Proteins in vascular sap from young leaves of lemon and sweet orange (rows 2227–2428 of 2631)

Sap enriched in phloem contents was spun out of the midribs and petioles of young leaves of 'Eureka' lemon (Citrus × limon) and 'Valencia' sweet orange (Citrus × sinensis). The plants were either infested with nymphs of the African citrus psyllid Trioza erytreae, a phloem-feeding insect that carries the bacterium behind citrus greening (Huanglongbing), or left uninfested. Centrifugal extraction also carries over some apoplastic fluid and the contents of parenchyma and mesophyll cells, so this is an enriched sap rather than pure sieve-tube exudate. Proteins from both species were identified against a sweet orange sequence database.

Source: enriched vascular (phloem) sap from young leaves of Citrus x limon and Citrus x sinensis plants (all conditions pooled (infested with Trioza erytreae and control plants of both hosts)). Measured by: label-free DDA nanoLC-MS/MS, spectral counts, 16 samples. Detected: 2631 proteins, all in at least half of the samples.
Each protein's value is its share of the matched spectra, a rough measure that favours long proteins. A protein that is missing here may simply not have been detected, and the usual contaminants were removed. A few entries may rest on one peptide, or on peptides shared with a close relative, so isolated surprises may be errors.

Hydroxyproline-rich glycoprotein family protein (CISIN_1g008054mg): 36 ppm; glycine--tRNA ligase (CISIN_1g001359mg): 36 ppm; 50S ribosomal protein L22, chloroplastic (CISIN_1g030658mg): 36 ppm; Bet_v_1 domain-containing protein (CISIN_1g031031mg): 36 ppm; RNase H domain-containing protein (CISIN_1g021055mg): 36 ppm; Peptidase A1 domain-containing protein (CISIN_1g039965mg): 36 ppm; Uncharacterized protein (CISIN_1g034737mg): 36 ppm; Bifunctional inhibitor/plant lipid transfer protein/seed storage helical domain-containing protein (CISIN_1g0438131mg): 36 ppm; Uncharacterized protein (CISIN_1g025817mg): 36 ppm; Uncharacterized protein (CISIN_1g020188mg): 36 ppm; RRM domain-containing protein (CISIN_1g043064mg): 36 ppm; Chlorophyll a-b binding protein, chloroplastic (CISIN_1g024579mg): 36 ppm.
Uncharacterized protein (CISIN_1g0449532mg): 36 ppm; Tocopherol cyclase (CISIN_1g011258mg): 36 ppm; Pectate_lyase_3 domain-containing protein (CISIN_1g0134021mg): 36 ppm; Inosine triphosphate pyrophosphatase (CISIN_1g028718mg): 36 ppm; DUF4005 domain-containing protein (CISIN_1g0082112mg): 36 ppm; Adenylosuccinate synthetase (CISIN_1g045536mg): 36 ppm; Macro domain-containing protein (CISIN_1g0245771mg): 36 ppm; PMR5N domain-containing protein (CISIN_1g018353mg): 36 ppm; Glutathione peroxidase (CISIN_1g028736mg): 36 ppm; Fe2OG dioxygenase domain-containing protein (CISIN_1g017946mg): 36 ppm; Lipoyl-binding domain-containing protein (CISIN_1g0415181mg): 36 ppm; Haloacid dehalogenase-like hydrolase domain-containing protein 3 (CISIN_1g039449mg): 36 ppm.
CHD3-type chromatin-remodeling factor PICKLE (CISIN_1g000482mg): 36 ppm; inorganic diphosphatase (CISIN_1g040461mg): 36 ppm; Transport inhibitor response 1 domain-containing protein (CISIN_1g035790mg): 36 ppm; WD_REPEATS_REGION domain-containing protein (CISIN_1g019013mg): 36 ppm; RRM domain-containing protein (CISIN_1g0111052mg): 36 ppm; Serine carboxypeptidase S28 family protein (CISIN_1g0127111mg): 36 ppm; Uncharacterized protein (CISIN_1g0133461mg): 36 ppm; Oxidored_FMN domain-containing protein (CISIN_1g017733mg): 36 ppm; Serine-rich protein (CISIN_1g034610mg): 36 ppm; TPR_REGION domain-containing protein (CISIN_1g013948mg): 36 ppm; Proteasome adapter and scaffold protein ECM29 HEAT-repeat domain-containing protein (CISIN_1g003081mg): 36 ppm; non-specific serine/threonine protein kinase (CISIN_1g010208mg): 36 ppm.
SAM_MT_RSMB_NOP domain-containing protein (CISIN_1g004759mg): 36 ppm; Glyco_hydro_19_cat domain-containing protein (CISIN_1g029634mg): 36 ppm; Peptide-methionine (R)-S-oxide reductase (CISIN_1g032503mg): 36 ppm; Branchpoint-bridging protein (CISIN_1g040243mg): 35 ppm; NB-ARC domain-containing protein (CISIN_1g0049931mg): 35 ppm; diacylglycerol kinase (CISIN_1g011293mg): 35 ppm; Large ribosomal subunit protein uL6c (CISIN_1g027306mg): 35 ppm; TPX2 domain-containing protein (CISIN_1g011063mg): 35 ppm; RNA helicase (CISIN_1g010649mg): 35 ppm; PPDK_N domain-containing protein (CISIN_1g009825mg): 35 ppm; Golgin candidate 5 (CISIN_1g0020952mg): 35 ppm; ATP synthase subunit gamma, mitochondrial (CISIN_1g040116mg): 35 ppm.
Uncharacterized protein (CISIN_1g0277372mg): 35 ppm; NTF2 domain-containing protein (CISIN_1g0125641mg): 35 ppm; NAPRTase_N domain-containing protein (CISIN_1g028541mg): 35 ppm; Uncharacterized protein (CISIN_1g0003401mg): 35 ppm; Methionine aminopeptidase (CISIN_1g017786mg): 35 ppm; Thaumatin-like protein (CISIN_1g024541mg): 35 ppm; Uncharacterized protein (CISIN_1g0453552mg): 35 ppm; Calycin-like protein (CISIN_1g010694mg): 35 ppm; Histone deacetylase (CISIN_1g010834mg): 35 ppm; PRMT5 arginine-N-methyltransferase domain-containing protein (CISIN_1g039233mg): 35 ppm; Acyl-activating enzyme 5, peroxisomal (CISIN_1g045072mg): 35 ppm; AMP-binding domain-containing protein (CISIN_1g026609mg): 35 ppm.
Piwi domain-containing protein (CISIN_1g0024492mg): 35 ppm; PPIase cyclophilin-type domain-containing protein (CISIN_1g012579mg): 33 ppm; PWWP domain-containing protein (CISIN_1g0022012mg): 33 ppm; Calponin-homology (CH) domain-containing protein (CISIN_1g004588mg): 33 ppm; DUF2470 domain-containing protein (CISIN_1g0181871mg): 33 ppm; DnaJ homolog subfamily C member 2 (CISIN_1g006420mg): 33 ppm; sulfate adenylyltransferase (CISIN_1g011745mg): 33 ppm; Chromatin structure-remodeling complex protein SYD-like (CISIN_1g000017mg): 33 ppm; Uncharacterized protein (CISIN_1g0252371mg): 33 ppm; Peptidase A1 domain-containing protein (CISIN_1g045937mg): 33 ppm; Uncharacterized protein (CISIN_1g0024421mg): 33 ppm; non-specific serine/threonine protein kinase (CISIN_1g0096581mg): 33 ppm.
(21S)-21-acetoxyl-apo-melianone synthase SDR (SDR): 33 ppm; PsbP domain-containing protein (CISIN_1g023424mg): 33 ppm; Transport inhibitor response 1 domain-containing protein (CISIN_1g008051mg): 33 ppm; Ornithine aminotransferase (CISIN_1g012138mg): 32 ppm; Eukaryotic translation initiation factor 4B3-like (CISIN_1g016704mg): 32 ppm; CTLH domain-containing protein (CISIN_1g001310mg): 32 ppm; MIF4G domain-containing protein (CISIN_1g003522mg): 32 ppm; Uncharacterized protein (CISIN_1g0265782mg): 32 ppm; 1,2-dihydroxy-3-keto-5-methylthiopentene dioxygenase (CISIN_1g025302mg): 32 ppm; Stress-response A/B barrel domain-containing protein (CISIN_1g033887mg): 32 ppm; CSC1-like protein ERD4 (CISIN_1g004795mg): 32 ppm; LIM zinc-binding domain-containing protein (CISIN_1g029695mg): 32 ppm.
Uncharacterized protein (CISIN_1g0298451mg): 32 ppm; Protein kinase domain-containing protein (CISIN_1g011819mg): 32 ppm; Pur_ac_phosph_N domain-containing protein (CISIN_1g0080292mg): 32 ppm; Prolamin_like domain-containing protein (CISIN_1g045034mg): 32 ppm; Uncharacterized protein (CISIN_1g029871mg): 32 ppm; UBIQUITIN_CONJUGAT_2 domain-containing protein (CISIN_1g030092mg): 32 ppm; Serine carboxypeptidase S28 family protein (CISIN_1g023618mg): 32 ppm; PPM-type phosphatase domain-containing protein (CISIN_1g023418mg): 32 ppm; Ricin B lectin domain-containing protein (CISIN_1g020220mg): 32 ppm; PB1 domain-containing protein (CISIN_1g039674mg): 32 ppm; Uncharacterized protein (CISIN_1g0233341mg): 32 ppm; Hydrolase_4 domain-containing protein (CISIN_1g020932mg): 32 ppm.
Uncharacterized protein (CISIN_1g003034mg): 32 ppm; Non-specific serine/threonine protein kinase (CISIN_1g0000191mg): 32 ppm; Peroxidase (CISIN_1g044134mg): 32 ppm; Heat shock 70 kDa protein 8 (CISIN_1g008233mg): 32 ppm; AMP-binding enzyme C-terminal domain-containing protein (CISIN_1g046846mg): 32 ppm; Pectate lyase (CISIN_1g0112041mg): 32 ppm; Uncharacterized protein (CISIN_1g026293mg): 32 ppm; GST N-terminal domain-containing protein (CISIN_1g036836mg): 32 ppm; UV-stimulated scaffold protein A C-terminal domain-containing protein (CISIN_1g006234mg): 32 ppm; PPM-type phosphatase domain-containing protein (CISIN_1g020272mg): 32 ppm; Uncharacterized protein (CISIN_1g0008151mg): 32 ppm; protein-tyrosine-phosphatase (CISIN_1g014598mg): 32 ppm.
ENTH domain-containing protein (CISIN_1g008569mg): 32 ppm; Uncharacterized protein (CISIN_1g0065121mg): 32 ppm; DUF1785 domain-containing protein (CISIN_1g0126491mg): 32 ppm; Probable 6-phosphogluconolactonase (CISIN_1g024468mg): 32 ppm; EGF-like domain-containing protein (CISIN_1g027951mg): 32 ppm; GLTP domain-containing protein (CISIN_1g045817mg): 32 ppm; AIG1-type G domain-containing protein (CISIN_1g000824mg): 32 ppm; Longin domain-containing protein (CISIN_1g027612mg): 32 ppm; peptidylprolyl isomerase (CISIN_1g018089mg): 32 ppm; Pyr_redox_2 domain-containing protein (CISIN_1g0092241mg): 32 ppm; BZIP domain-containing protein (CISIN_1g007579mg): 32 ppm; Condensin complex subunit 1 C-terminal domain-containing protein (CISIN_1g0040253mg): 32 ppm.
UDP-arabinopyranose mutase (CISIN_1g038078mg): 32 ppm; DEK-C domain-containing protein (CISIN_1g007639mg): 32 ppm; FAS1 domain-containing protein (CISIN_1g037512mg): 32 ppm; NAD/GMP synthase domain-containing protein (CISIN_1g0095371mg): 32 ppm; GED domain-containing protein (CISIN_1g030018mg): 31 ppm; Galactinol--sucrose galactosyltransferase (CISIN_1g0391201mg): 31 ppm; Cytochrome b5 heme-binding domain-containing protein (CISIN_1g034288mg): 31 ppm; 3-hydroxyisobutyrate dehydrogenase (CISIN_1g018506mg): 31 ppm; Thiolase_C domain-containing protein (CISIN_1g0125221mg): 31 ppm; Uncharacterized protein (CISIN_1g031889mg): 31 ppm; S-adenosylmethionine-dependent methyltransferase (CISIN_1g036170mg): 31 ppm; Homeobox domain-containing protein (CISIN_1g005901mg): 31 ppm.
Kiwellin (CISIN_1g041049mg): 31 ppm; FAA_hydrolase domain-containing protein (CISIN_1g039682mg): 31 ppm; Str_synth domain-containing protein (CISIN_1g047259mg): 31 ppm; 14_3_3 domain-containing protein (CISIN_1g025497mg): 31 ppm; AT-hook motif nuclear-localized protein (CISIN_1g019453mg): 31 ppm; AB hydrolase-1 domain-containing protein (CISIN_1g017221mg): 31 ppm; Small nuclear ribonucleoprotein G (CISIN_1g0348952mg): 29 ppm; Uncharacterized protein (CISIN_1g0130141mg): 29 ppm; Methyltransf_2 domain-containing protein (CISIN_1g0470002mg): 29 ppm; Aspartate transaminase (CISIN_1g0188202mg): 29 ppm; WD_REPEATS_REGION domain-containing protein (CISIN_1g036510mg): 29 ppm; Phospholipase D (CISIN_1g002960mg): 29 ppm.
Purple acid phosphatase (CISIN_1g045849mg): 29 ppm; Glycoside hydrolase family 31 TIM barrel domain-containing protein (CISIN_1g0462163mg): 29 ppm; AB hydrolase-1 domain-containing protein (CISIN_1g023794mg): 29 ppm; Glycosyltransferase (CISIN_1g011142mg): 29 ppm; Aspergillus nuclease S1 (CISIN_1g022165mg): 29 ppm; WRKY domain-containing protein (CISIN_1g011483mg): 29 ppm; glucan endo-1,3-beta-D-glucosidase (CISIN_1g043818mg): 29 ppm; Alpha-L-AF_C domain-containing protein (CISIN_1g027057mg): 28 ppm; Clp R domain-containing protein (CISIN_1g032554mg): 28 ppm; Alpha-N-acetylglucosaminidase (CISIN_1g008173mg): 28 ppm; Uncharacterized protein (CISIN_1g0034112mg): 28 ppm; tRNA_edit domain-containing protein (CISIN_1g020246mg): 28 ppm.
Thioredoxin domain-containing protein (CISIN_1g033947mg): 28 ppm; WD_REPEATS_REGION domain-containing protein (CISIN_1g015484mg): 28 ppm; Translation machinery-associated protein 22 (CISIN_1g028409mg): 28 ppm; Dala_Dala_lig_N domain-containing protein (CISIN_1g0022071mg): 28 ppm; LIM zinc-binding domain-containing protein (CISIN_1g029070mg): 28 ppm; Uncharacterized protein (CISIN_1g040655mg): 28 ppm; Putative aquaporin PIP12 (PIP1): 28 ppm; HMG box domain-containing protein (CISIN_1g031973mg): 28 ppm; Cell wall hydroxyproline-rich glycoprotein (CISIN_1g007628mg): 28 ppm; Methionine--tRNA ligase (CISIN_1g039609mg): 28 ppm; Aldo_ket_red domain-containing protein (CISIN_1g019368mg): 28 ppm; 60S ribosomal protein L44 (CISIN_1g034006mg): 28 ppm.
Serine carboxypeptidase S28 family protein (CISIN_1g0106561mg): 28 ppm; Aldo_ket_red domain-containing protein (CISIN_1g030851mg): 28 ppm; DJ-1_PfpI domain-containing protein (CISIN_1g027708mg): 28 ppm; Peptidase A1 domain-containing protein (CISIN_1g0444711mg): 28 ppm; Protein kinase domain-containing protein (CISIN_1g035862mg): 28 ppm; Uncharacterized protein (CISIN_1g024415mg): 28 ppm; Uncharacterized protein (CISIN_1g042109mg): 28 ppm; Protein kinase domain-containing protein (CISIN_1g005001mg): 28 ppm; EF-hand domain-containing protein (CISIN_1g047662mg): 28 ppm; Phytochrome (CISIN_1g037299mg): 28 ppm; Phosphoesterase (CISIN_1g046829mg): 28 ppm; Chorismate_bind domain-containing protein (CISIN_1g020099mg): 28 ppm.
Carboxypeptidase (CISIN_1g0119651mg): 28 ppm; Uncharacterized protein (CISIN_1g014262mg): 28 ppm; TRASH domain-containing protein (CISIN_1g031225mg): 28 ppm; Gamma-glutamyl transferase (CISIN_1g006865mg): 28 ppm; CYTH domain-containing protein (CISIN_1g041449mg): 28 ppm; Glutamyl-tRNA(Gln) amidotransferase subunit B, chloroplastic/mitochondrial (GATB): 28 ppm; UDPGT domain-containing protein (CISIN_1g0487532mg): 28 ppm; J domain-containing protein (CISIN_1g003634mg): 28 ppm; VHS domain-containing protein (CISIN_1g0070671mg): 27 ppm; NADH dehydrogenase [ubiquinone] flavoprotein 1, mitochondrial (CISIN_1g011427mg): 27 ppm; Acylphosphatase (CISIN_1g030606mg): 27 ppm; Fe2OG dioxygenase domain-containing protein (CISIN_1g006789mg): 27 ppm.
Uncharacterized protein (CISIN_1g0029412mg): 27 ppm; (21S)-21-acetoxyl-apo-melianone synthase SDR (CISIN_1g041914mg): 27 ppm; ALOG domain-containing protein (CISIN_1g023835mg): 27 ppm; SRP54 domain-containing protein (CISIN_1g0082822mg): 27 ppm; DAO domain-containing protein (CISIN_1g011027mg): 27 ppm; Dynamin-type G domain-containing protein (CISIN_1g035290mg): 27 ppm; alpha,alpha-trehalase (CISIN_1g0474072mg): 27 ppm; Uncharacterized protein (CISIN_1g044473mg): 27 ppm; mRNA cap-binding protein (CISIN_1g030198mg): 27 ppm; FAD-binding PCMH-type domain-containing protein (CISIN_1g008595mg): 27 ppm.